**Tbc1d14 (TBC1 domain family member 14) in Mus musculus [Q8CGA2]**

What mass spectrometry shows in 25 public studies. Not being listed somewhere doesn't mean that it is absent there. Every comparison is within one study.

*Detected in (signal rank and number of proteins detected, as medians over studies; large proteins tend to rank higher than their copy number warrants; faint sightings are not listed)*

* MII oocytes [rank 1500 of 5200 (3 studies, 1400 to 2600)]
* spinal cord macrophages [rank 2300 of 8400 (1 study)]
* late 1-cell embryo [rank 2100 of 5200 (2 studies, 1700 to 2500)]
* late 2-cell embryo [rank 2300 of 5200 (2 studies, 1600 to 3000)]
* B cells [rank 3200 of 7500 (1 study)]
* oocytes [rank 2300 of 3700 (1 study)]
* spleen [rank 4100 of 8300 (1 study)]
* lung [rank 4100 of 7500 (2 studies, 2600 to 5600)]
* cortex [rank 3900 of 6700 (1 study)]
* hippocampal neurons [rank 4300 of 8000 (1 study)]
* cortical neurons [rank 3400 of 4900 (1 study)]
* brain [rank 4200 of 7400 (3 studies, 3600 to 4300)]
* Th2 cells [rank 4700 of 7200 (1 study)]
* muscle stem cells [rank 4600 of 6900 (1 study)]
* glomeruli [rank 6200 of 9700 (1 study)]

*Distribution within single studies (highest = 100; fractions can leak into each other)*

* late 1-cell embryo 100, MII oocytes 84, late 2-cell embryo 65, 4-cell embryo 54, down to blastocyst 17
* cerebellum 100, hippocampus 14, cerebral cortex 14

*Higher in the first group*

* imiquimod with vehicle gel vs vehicle gel only — back skin of adult mice — 1.7x (n=6)

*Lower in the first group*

* 8-cell embryo vs 4-cell embryo — mouse oocytes and preimplantation embryos — 1.7x (n=3)
* activated vs naive — primary B cells from mouse lymph nodes — 1.6x (n=3)
* anti-CD40 (40 h) vs naive — B cells purified from lymph nodes of adult C57BL/6 mice — 3.4x (n=3)
* anti-CD40 + IL-4 (40 h) vs naive — B cells purified from lymph nodes of adult C57BL/6 mice — 2.3x (n=3)
* anti-IgM + anti-CD40 + IL-4 (40 h) vs naive — B cells purified from lymph nodes of adult C57BL/6 mice — 2.1x (n=3)
* anti-IgM + IL-4 (40 h) vs naive — B cells purified from lymph nodes of adult C57BL/6 mice — 2.1x (n=3)
* CRM12 C. rodentium-attached cells (6 dpi) vs uninfected — EpCAM+ colonic epithelial cells sorted from distal colon of C57BL/6 mice — 1.5x (n=3)
* anti-THSD7A IgG vs control IgG, in wild-type mice — isolated glomeruli of mice — 1.7x (n=7)

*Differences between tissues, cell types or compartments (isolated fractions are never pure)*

* cranial vs spinal motor neurons, both untreated at 0 h — Mus musculus — 2.7x higher (n=2)

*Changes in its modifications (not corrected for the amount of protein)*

* S92 phosphorylation (Q8CGA2): chronic insulin vs untreated, both insulin-stimulated — mouse 3T3-L1 adipocytes differentiated in culture — 6.6x lower (n=4)
* S92 phosphorylation (Q8CGA2): 4OHT induction of cRAF-ErT2 (2 h) vs non-induced, both with DMSO — Erk1-knockout, Erk2-null mouse embryonic stem cells expressing analogue-sensitive Erk2 Q103A and inducible cRAF-ErT2 — 2.7x higher (n=3)